Title: Elob, Elongin-B in Rattus norvegicus

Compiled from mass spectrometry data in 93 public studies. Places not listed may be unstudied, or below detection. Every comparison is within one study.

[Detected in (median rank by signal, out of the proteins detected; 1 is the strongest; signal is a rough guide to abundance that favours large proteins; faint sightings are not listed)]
• INS-1 832/13 cells: rank 320 of 3200 (1 study)
• spermatids: rank 430 of 4200 (1 study)
• right atrium: rank 570 of 5700 (1 study)
• astrocytes: rank 460 of 3700 (1 study)
• testis: rank 430 of 3000 (4 studies, 400 to 480)
• left atrium: rank 600 of 5600 (1 study)
• cerebral cortex: rank 500 of 3900 (1 study)
• spermatocytes: rank 530 of 4300 (1 study)
• submandibular gland: rank 560 of 4700 (1 study)
• nucleus accumbens: rank 650 of 5900 (2 studies, 480 to 820)
• Sertoli cells: rank 560 of 4400 (1 study)
• PC12 cells: rank 510 of 3600 (3 studies, 450 to 810)
• left ventricle: rank 630 of 5400 (1 study)
• C6 cells: rank 320 of 1300 (1 study)
• visual cortex: rank 400 of 1900 (1 study)
• medial prefrontal cortex: rank 630 of 4500 (1 study)
• trigeminal ganglion: rank 660 of 4800 (1 study)
• primitive heart tube: rank 840 of 7100 (1 study)
• right ventricle: rank 580 of 3200 (2 studies, 520 to 650)
• skeletal muscle: rank 530 of 2600 (2 studies, 460 to 600)
• INS-1E cells: rank 850 of 6300 (2 studies, 660 to 1000)
• lung: rank 790 of 5100 (3 studies, 760 to 930)
• hippocampus: rank 770 of 4600 (8 studies, middle half 660 to 1000)
• heart primordium: rank 960 of 7200 (1 study)
• cortical neurons: rank 660 of 3300 (2 studies, 400 to 930)
• NR8383 macrophages: rank 440 of 1300 (1 study)
• glomerulus: rank 990 of 6200 (1 study)
• spleen: rank 660 of 2600 (1 study)
• heart left ventricle: rank 750 of 3300 (4 studies, 530 to 890)
• muscle: rank 510 of 1400 (1 study)
• bone marrow mesenchymal stromal cells: rank 1200 of 7300 (1 study)
• atrial cardiomyocytes: rank 940 of 4400 (1 study)
• frontal cortex: rank 1100 of 5800 (2 studies, 920 to 1200)
• kidney tubules: rank 1100 of 5900 (1 study)
• heart: rank 940 of 4000 (11 studies, middle half 720 to 1100)
• lateral septum: rank 920 of 3800 (1 study)
• kidney: rank 960 of 4000 (6 studies, 860 to 1400)
• cerebellar white matter: rank 1100 of 4900 (1 study)
• oligodendrocyte precursor cells: rank 890 of 3400 (1 study)
• cardiomyocytes: rank 840 of 3000 (3 studies, 740 to 1200)
• retina: rank 410 of 690 (1 study)
• brain: rank 870 of 3000 (8 studies, middle half 700 to 1400)
• spinal cord: rank 1200 of 5500 (4 studies, 580 to 2000)
• cardiac fibroblasts: rank 860 of 2800 (1 study)
• tibialis anterior muscle: rank 420 of 640 (1 study)
• INS-1 cells: rank 1200 of 5000 (1 study)
• thymus: rank 1100 of 3800 (1 study)
• neocortex: rank 970 of 3300 (1 study)
• medial amygdala: rank 1200 of 4500 (1 study)
• cerebellum molecular layer: rank 1200 of 5100 (1 study)
• spinal dorsal horn: rank 720 of 1700 (1 study)
• RCS cells: rank 1000 of 3400 (1 study)
• prostate: rank 1200 of 3900 (1 study)
• ependymal cells: rank 650 of 1100 (1 study)
• urine: rank 840 of 1900 (1 study)
• heart ventricle: rank 920 of 2100 (1 study)
• ovary: rank 990 of 2400 (1 study)
• colon: rank 890 of 1800 (1 study)
• neurointermediate lobe of pituitary: rank 1900 of 7400 (2 studies, 1600 to 2100)
• liver: rank 1300 of 3300 (11 studies, middle half 1000 to 1500)
• cultured neuronal cells: rank 1800 of 6300 (1 study)
• primary hepatocytes: rank 1100 of 2200 (1 study)
• NR8383 cells: rank 1500 of 3700 (2 studies, 410 to 2600)
• cardiomyocyte-neuron co-culture: rank 1500 of 2500 (1 study)

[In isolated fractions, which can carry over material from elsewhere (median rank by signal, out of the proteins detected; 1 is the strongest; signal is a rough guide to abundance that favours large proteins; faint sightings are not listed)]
• INS-1E cells, cytoplasm: rank 490 of 6800 (1 study)
• frontal cortex, synaptosomes: rank 1400 of 6700 (1 study)
• INS-1E cells, nucleus: rank 1800 of 9300 (1 study)
• INS-1E cells, membranes: rank 2300 of 9300 (1 study)

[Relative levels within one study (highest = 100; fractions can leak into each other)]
• testis 100, skeletal muscle 97, brain 74, heart 60, down to liver 37
• testis 100, skeletal muscle 70, lung 48, kidney 48
• testis 100, brain 58, kidney 40, liver 31
• fractions of INS-1E cells: cytoplasm 100, whole 34, nucleus 16, membranes 8

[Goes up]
• membrane-enriched fraction of rat L6 myoblast cell line differentiated into myotubes | 7-day myotubes vs undifferentiated myoblasts | 1.4-fold (n=3)

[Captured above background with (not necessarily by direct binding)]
• anti-FLAG pull-downs from rat INS-1E cells transfected with Flag-TSC22D1 or empty Flag vector vs anti-FLAG pull-downs from rat INS-1E cells transfected with empty Flag vector | Flag-TSC22D1 pull-down vs Flag vector control, both at 2 mM glucose | 49-fold (n=3)
• anti-FLAG pull-downs from rat INS-1E cells transfected with Flag-TSC22D1 or empty Flag vector | Flag-TSC22D1 pull-down vs Flag vector control, both at 20 mM glucose | 40-fold (n=3)

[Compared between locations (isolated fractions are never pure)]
• Rattus norvegicus | brain vs liver | 1.9-fold higher (n=3)
• Rattus norvegicus INS-1E cells | cytoplasm vs total lysate | 2.1-fold higher (n=3)
• Rattus norvegicus INS-1E cells | membrane fraction vs total lysate | 3.7-fold lower (n=3)
• Rattus norvegicus INS-1E cells | nucleus vs total lysate | 1.8-fold lower (n=3)
• Rattus norvegicus | liver vs brain | 2.1-fold lower (n=8, technical repeats)
• Rattus norvegicus | leg muscle vs kidney | 1.6-fold higher (n=4)
• Rattus norvegicus | testis vs liver, both fresh frozen | 2.1-fold higher (n=4)
• Rattus norvegicus | testis vs kidney | 2.2-fold higher (n=4)
• Rattus norvegicus | testis vs liver | 2.6-fold higher (n=3)